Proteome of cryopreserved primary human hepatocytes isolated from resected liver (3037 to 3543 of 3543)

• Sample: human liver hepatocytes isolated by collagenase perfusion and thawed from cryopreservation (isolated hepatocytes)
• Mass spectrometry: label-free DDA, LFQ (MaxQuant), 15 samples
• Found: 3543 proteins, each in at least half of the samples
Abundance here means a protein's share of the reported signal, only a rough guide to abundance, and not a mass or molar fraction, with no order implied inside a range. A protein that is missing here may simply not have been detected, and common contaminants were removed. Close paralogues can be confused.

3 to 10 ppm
• AARSD1 [Q9BTE6]
• ABCD1 [P33897]
• ABI1 [Q8IZP0]
• ABRAXAS2 [Q15018]
• ACSL4 [O60488]
• ADD3 [Q9UEY8]
• AFM [P43652]
• AGAP3 [Q96P47]
• AGFG2 [O95081]
• AK6 [Q9Y3D8]
• ALAS1 [P13196]
• ALG12 [Q9BV10]
• ALG14 [Q96F25]
• ALG3 [Q92685]
• ALKBH7 [Q9BT30]
• ANKRD28 [O15084]
• AP3M1 [Q9Y2T2]
• ARFGEF1 [Q9Y6D6]
• ARHGEF12 [Q9NZN5]
• ARIH1 [Q9Y4X5]
• ARL8B [Q9NVJ2]
• ARVCF [O00192]
• ATG3 [Q9NT62]
• ATP6V1D [Q9Y5K8]
• B3GAT3 [O94766]
• BACC1 [Q8IXM2]
• BCCIP [Q9P287]
• BET1 [O15155]
• BIRC6 [Q9NR09]
• BLM [P54132]
• BRIX1 [Q8TDN6]
• C2 [P06681]
• C4A [P0C0L4]
• CAMSAP3 [Q9P1Y5]
• CCAR1 [Q8IX12]
• CCDC93 [Q567U6]
• CD276 [Q5ZPR3]
• CD9 [P21926]
• CFHR1 [Q03591]
• CHAMP1 [Q96JM3]
• CHD4 [Q14839]
• CHMP2B [Q9UQN3]
• CHN2 [P52757]
• CHPT1 [Q8WUD6]
• CIAO2B [Q9Y3D0]
• CIAO3 [Q9H6Q4]
• CIAPIN1 [Q6FI81]
• CMC1 [Q7Z7K0]
• CMC2 [Q9NRP2]
• CNBP [P62633]
• CNNM3 [Q8NE01]
• COBL [O75128]
• COG5 [Q9UP83]
• COMMD1 [Q8N668]
• COMMD8 [Q9NX08]
• COPG2 [Q9UBF2]
• COPZ2 [Q9P299]
• CORO7 [P57737]
• CRELD2 [Q6UXH1]
• CSTF2 [P33240]
• CYP1A1 [P04798]
• DCTD [P32321]
• DDX27 [Q96GQ7]
• DERL2 [Q9GZP9]
• DHRS13 [Q6UX07]
• DHX16 [O60231]
• DIO1 [P49895]
• DNAJB2 [P25686]
• DNAJC1 [Q96KC8]
• DNAJC19 [Q96DA6]
• DPY19L1 [Q2PZI1]
• DPY30 [Q9C005]
• DYNLRB1 [Q9NP97]
• DYNLT1 [P63172]
• ECSIT [Q9BQ95]
• ELMO1 [Q92556]
• ELOA [Q14241]
• ELOVL2 [Q9NXB9]
• ELP2 [Q6IA86]
• EMC10 [Q5UCC4]
• EMC2 [Q15006]
• EMC3 [Q9P0I2]
• EMC8 [O43402]
• ENTPD8 [Q5MY95]
• ENY2 [Q9NPA8]
• EPDR1 [Q9UM22]
• EPS15L1 [Q9UBC2]
• ERI3 [O43414]
• ERLEC1 [Q96DZ1]
• EXOSC4 [Q9NPD3]
• EXOSC6 [Q5RKV6]
• FAM151A [Q8WW52]
• FAM210B [Q96KR6]
• FAM83H [Q6ZRV2]
• FBXO7 [Q9Y3I1]
• FGD4 [Q96M96]
• FHIP1B [Q8N612]
• FKBP15 [Q5T1M5]
• FTSJ3 [Q8IY81]
• GAR1 [Q9NY12]
• GEMIN5 [Q8TEQ6]
• GET4 [Q7L5D6]
• GLYR1 [Q49A26]
• GM2A [P17900]
• GNA13 [Q14344]
• GNAI1 [P63096]
• GNS [P15586]
• GRIPAP1 [Q4V328]
• GRSF1 [Q12849]
• GSTP1 [P09211]
• GUK1 [Q16774]
• H1-1 [Q02539]
• H2AC21 [Q8IUE6]
• H7C417, CRAL-TRIO domain-containing protein
• HEATR3 [Q7Z4Q2]
• HEATR5B [Q9P2D3]
• HEPACAM [Q14CZ8]
• HEXIM1 [O94992]
• HSD17B14 [Q9BPX1]
• HYPK [Q9NX55]
• IFIT5 [Q13325]
• IFT25 [Q9Y547]
• IGHM [P01871]
• IGKC [P01834]
• IGKV3-20 [P01619]
• IK [Q13123]
• INPP1 [P49441]
• INTS1 [Q8N201]
• IPO11 [Q9UI26]
• IQSEC1 [Q6DN90]
• IRF3 [Q14653]
• ITIH3 [Q06033]
• JPT2 [Q9H910]
• KDM1A [O60341]
• KIAA2013 [Q8IYS2]
• LPIN2 [Q92539]
• LRG1 [P02750]
• LSM1 [O15116]
• LYRM4 [Q9HD34]
• MAN2B2 [Q9Y2E5]
• MAP2K4 [P45985]
• ME2 [P23368]
• MFAP1 [P55081]
• MINDY1 [Q8N5J2]
• MISP3 [Q96FF7]
• MKKS [Q9HB66]
• MLX [Q9UH92]
• MOB1A/MOB1B [Q9H8S9]
• MRE11 [P49959]
• MRM3 [Q9HC36]
• MRPL13 [Q9BYD1]
• MRPL14 [Q6P1L8]
• MRPL22 [Q9NWU5]
• MRPL28 [Q13084]
• MRPL4 [Q9BYD3]
• MRPL45 [Q9BRJ2]
• MRPL9 [Q9BYD2]
• MRPS14 [O60783]
• MRPS35 [P82673]
• MRPS7 [Q9Y2R9]
• MTMR10 [Q9NXD2]
• NAA50 [Q9GZZ1]
• NDUFAB1 [O14561]
• NDUFAF5 [Q5TEU4]
• NGEF [Q8N5V2]
• NID1 [P14543]
• NMD3 [Q96D46]
• NPEPL1 [Q8NDH3]
• NUBP1 [P53384]
• NUDT4 [Q9NZJ9]
• NUDT7 [P0C024]
• NUP107 [P57740]
• NUP133 [Q8WUM0]
• NUP153 [P49790]
• OGFOD2 [Q6N063]
• ORMDL2/ORMDL1 [Q53FV1]
• OSBPL9 [Q96SU4]
• OSGEPL1 [Q9H4B0]
• OXNAD1 [Q96HP4]
• PAAF1 [Q9BRP4]
• PARP10 [Q53GL7]
• PARP12 [Q9H0J9]
• PDCD10 [Q9BUL8]
• PDCD4 [Q53EL6]
• PDK4 [Q16654]
• PDS5A [Q29RF7]
• PDS5B [Q9NTI5]
• PES1 [O00541]
• PEX1 [O43933]
• PEX13 [Q92968]
• PHACTR4 [Q8IZ21]
• PIGS [Q96S52]
• PIN1 [Q13526]
• PIP4K2B [P78356]
• PITHD1 [Q9GZP4]
• PKN2 [Q16513]
• POGLUT3 [Q7Z4H8]
• POLR2B [P30876]
• PPFIBP2 [Q8ND30]
• PPM1G [O15355]
• PPP1CC [P36873]
• PPP1R1A [Q13522]
• PPP1R21 [Q6ZMI0]
• PPP2R5E [Q16537]
• PPP4R3A [Q6IN85]
• PROS1 [P07225]
• PROX1 [Q92786]
• PSMG1 [O95456]
• PSPC1 [Q8WXF1]
• PTBP3 [O95758]
• PTP4A1/PTP4A2 [Q93096]
• PVR [P15151]
• PXMP4 [Q9Y6I8]
• QKI [Q96PU8]
• QTRT1 [Q9BXR0]
• RAB12 [Q6IQ22]
• RAB2B [Q8WUD1]
• RAB43 [Q86YS6]
• RABGGTB [P53611]
• RAI14 [Q9P0K7]
• RALGAPA2 [Q2PPJ7]
• RBM12 [Q9NTZ6]
• RCC1L [Q96I51]
• RFTN1 [Q14699]
• RIGI [O95786]
• RPA2 [P15927]
• RPP25L [Q8N5L8]
• RRAGA [Q7L523]
• RRM2B [Q7LG56]
• RRP1 [P56182]
• RUFY1 [Q96T51]
• RWDD1 [Q9H446]
• S100A12 [P80511]
• SAMHD1 [Q9Y3Z3]
• SART1 [O43290]
• SCAMP3 [O14828]
• SCFD2 [Q8WU76]
• SDHAF4 [Q5VUM1]
• SEPTIN6 [Q14141]
• SERINC1 [Q9NRX5]
• SERPINF1 [P36955]
• SGTA [O43765]
• SH3GL1 [Q99961]
• SIRT2 [Q8IXJ6]
• SLC22A3 [O75751]
• SLC25A17 [O43808]
• SLC30A10 [Q6XR72]
• SLC35E1 [Q96K37]
• SLC44A1 [Q8WWI5]
• SLC6A12 [P48065]
• SLC7A2 [P52569]
• SLTM [Q9NWH9]
• SMARCA2 [P51531]
• SMIM1 [B2RUZ4]
• SNW1 [Q13573]
• SNX18 [Q96RF0]
• SORL1 [Q92673]
• SPG21 [Q9NZD8]
• SPHK2 [Q9NRA0]
• SPNS1 [Q9H2V7]
• SRD5A1 [P18405]
• SSH3 [Q8TE77]
• SSRP1 [Q08945]
• STAM2 [O75886]
• STAMBP [O95630]
• STK25 [O00506]
• STRN3 [Q13033]
• STXBP2 [Q15833]
• SYNE1 [Q8NF91]
• SYNPO2L [Q9H987]
• TAB1 [Q15750]
• TBC1D23 [Q9NUY8]
• TBCD [Q9BTW9]
• TFB1M [Q8WVM0]
• THG1L [Q9NWX6]
• TMBIM1 [Q969X1]
• TMEM263 [Q8WUH6]
• TMEM53 [Q6P2H8]
• TMLHE [Q9NVH6]
• TMTC3 [Q6ZXV5]
• TNPO2 [O14787]
• TOP2B [Q02880]
• TPRKB [Q9Y3C4]
• TRA2A [Q13595]
• TRAPPC5 [Q8IUR0]
• TRIM56 [Q9BRZ2]
• TRNT1 [Q96Q11]
• TTC9C [Q8N5M4]
• TUBG2/TUBG1 [Q9NRH3]
• UBA3 [Q8TBC4]
• UBAC2 [Q8NBM4]
• UBAP2L [Q14157]
• UBE2G1 [P62253]
• UBE2Z [Q9H832]
• UBE3C [Q15386]
• UBQLN4 [Q9NRR5]
• UGT3A1 [Q6NUS8]
• UQCC2 [Q9BRT2]
• USP10 [Q14694]
• USP39 [Q53GS9]
• VAMP8 [Q9BV40]
• VASP [P50552]
• VPS28 [Q9UK41]
• VPS51 [Q9UID3]
• VTI1B [Q9UEU0]
• WBP11 [Q9Y2W2]
• WDR87 [Q6ZQQ6]
• WDR91 [A4D1P6]
• XPO4 [Q9C0E2]
• YY1 [P25490]
• ZC3H14 [Q6PJT7]
• ZNF638 [Q14966]
• ZRANB2 [O95218]
• ZW10 [O43264]
• ZYX [Q15942]

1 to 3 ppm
• ABCG8 [Q9H221]
• ABHD12 [Q8N2K0]
• ACOT7 [O00154]
• ACOT8 [O14734]
• ADCK5 [Q3MIX3]
• AFG2A [Q8NB90]
• ANKRD13A [Q8IZ07]
• ANXA1 [P04083]
• APOA5 [Q6Q788]
• ARL6IP4 [Q66PJ3]
• ASB9 [Q96DX5]
• ASPA [P45381]
• ATE1 [O95260]
• ATRN [O75882]
• CAP2 [P40123]
• CASP3 [P42574]
• CERT1 [Q9Y5P4]
• CHP1 [Q99653]
• CMC4 [P56277]
• CNOT3 [O75175]
• CNOT9 [Q92600]
• COG1 [Q8WTW3]
• COG4 [Q9H9E3]
• COG6 [Q9Y2V7]
• COMMD5 [Q9GZQ3]
• COMMD7 [Q86VX2]
• COX15 [Q7KZN9]
• CPD [O75976]
• CPSF3 [Q9UKF6]
• CSTF3 [Q12996]
• CYP7A1 [P22680]
• DBR1 [Q9UK59]
• DCAF1 [Q9Y4B6]
• DCTN6 [O00399]
• DHX36 [Q9H2U1]
• DICER1 [Q9UPY3]
• DNAJB12 [Q9NXW2]
• DNAJC10 [Q8IXB1]
• DTD1 [Q8TEA8]
• DUT [P33316]
• ERCC5 [P28715]
• ERGIC2 [Q96RQ1]
• ERICH5 [Q6P6B1]
• ERO1B [Q86YB8]
• EXOC5 [O00471]
• EXOC7 [Q9UPT5]
• EXOSC2 [Q13868]
• FADS2 [O95864]
• FAM114A2 [Q9NRY5]
• FBXO3 [Q9UK99]
• FOCAD [Q5VW36]
• FRK [P42685]
• GBA2 [Q9HCG7]
• GOLGA4 [Q13439]
• GOLT1A [Q6ZVE7]
• GOPC [Q9HD26]
• HKDC1 [Q2TB90]
• HNF4A [P41235]
• HSPA13 [P48723]
• HYAL1 [Q12794]
• IGFBP1 [P08833]
• IGHV3-72 [A0A0B4J1Y9]
• IMP3 [Q9NV31]
• IMPA2 [O14732]
• IMPACT [Q9P2X3]
• IRF6 [O14896]
• ITGAV [P06756]
• ITPK1 [Q13572]
• IWS1 [Q96ST2]
• KIAA0319L [Q8IZA0]
• LARP1B [Q659C4]
• LAS1L [Q9Y4W2]
• LCAT [P04180]
• LDLR [P01130]
• LGALS8 [O00214]
• MARCKS [P29966]
• MCM7 [P33993]
• MCMBP [Q9BTE3]
• METTL3 [Q86U44]
• MRPL24 [Q96A35]
• MRPL53 [Q96EL3]
• MRPS11 [P82912]
• MRPS33 [Q9Y291]
• MTIF2 [P46199]
• MTIF3 [Q9H2K0]
• MYCBP [Q99417]
• NAT1 [P18440]
• NBEAL1 [Q6ZS30]
• NELFB [Q8WX92]
• NLE1 [Q9NVX2]
• NOC2L [Q9Y3T9]
• OAS1 [P00973]
• OSBPL11 [Q9BXB4]
• OSBPL8 [Q9BZF1]
• OVCA2 [Q8WZ82]
• PCNT [O95613]
• PDCD11 [Q14690]
• PET100 [P0DJ07]
• PEX26 [Q7Z412]
• PIK3R4 [Q99570]
• POLR1C [O15160]
• POLR2E [P19388]
• PPIH [O43447]
• PPP4R1 [Q8TF05]
• PRKACB [P22694]
• PRKRA [O75569]
• PRORP [O15091]
• PRPF4 [O43172]
• PRTN3 [U3KPS2]
• PRUNE1 [Q86TP1]
• PTTG1IP [P53801]
• PXN [P49023]
• PYROXD2 [Q8N2H3]
• RAB8B [Q92930]
• RABAC1 [Q9UI14]
• RAD21 [O60216]
• RALGPS2 [Q86X27]
• RANBP6 [O60518]
• RBM12B [Q8IXT5]
• RBM15 [Q96T37]
• RBM47 [A0AV96]
• RBMXL1 [Q96E39]
• RBX1 [P62877]
• RELCH [Q9P260]
• REPIN1 [Q9BWE0]
• RETREG2 [Q8NC44]
• RINT1 [Q6NUQ1]
• RNASET2 [O00584]
• RPL7L1 [Q6DKI1]
• RRP9 [O43818]
• RXRA [P19793]
• SCYL2 [Q6P3W7]
• SCYL3 [Q8IZE3]
• SDCBP [O00560]
• SERF2 [P84101]
• SERPINA5 [P05154]
• SETD3 [Q86TU7]
• SETD7 [Q8WTS6]
• SH3BGRL [O75368]
• SH3GLB1 [Q9Y371]
• SLC30A9 [Q6PML9]
• SLC47A1 [Q96FL8]
• SMAP2 [Q8WU79]
• SMARCE1 [Q969G3]
• SMIM7 [Q9BQ49]
• SMPD1 [P17405]
• SNAP23 [O00161]
• SRCIN1 [Q9C0H9]
• STK24 [Q9Y6E0]
• SUPT6H [Q7KZ85]
• SYMPK [Q92797]
• SYNGR2 [O43760]
• TAP2 [Q03519]
• TBC1D4 [O60343]
• TBL1XR1 [Q9BZK7]
• TBL3 [Q12788]
• TFIP11 [Q9UBB9]
• THOC2 [Q8NI27]
• TIMM10B [Q9Y5J6]
• TIMM23/TIMM23B [O14925]
• TMEM41A [Q96HV5]
• TOR2A [Q5JU69]
• TRAM2 [Q15035]
• TRAPPC11 [Q7Z392]
• TRIM21 [P19474]
• TRIP12 [Q14669]
• TRMT61B [Q9BVS5]
• TTC39B [Q5VTQ0]
• TXNL4A [P83876]
• TYSND1 [Q2T9J0]
• UBL4A [P11441]
• UBR2 [Q8IWV8]
• UBXN7 [O94888]
• UCK1 [Q9HA47]
• UQCC1 [Q9NVA1]
• VAMP7 [P51809]
• VPS33A [Q96AX1]
• WDR82 [Q6UXN9]
• XPO5 [Q9HAV4]
• YBX3 [P16989]

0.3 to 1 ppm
• ARSB [P15848]
• GCA [P28676]
• GSTA4 [O15217]
• HMGCR [P04035]
• KLKB1 [P03952]
• MCM6 [Q14566]
• NRM [Q8IXM6]
• RFC5 [P40937]
• SPTLC3 [Q9NUV7]
• WDR24 [Q96S15]
• WFS1 [O76024]
• XRN1 [Q8IZH2]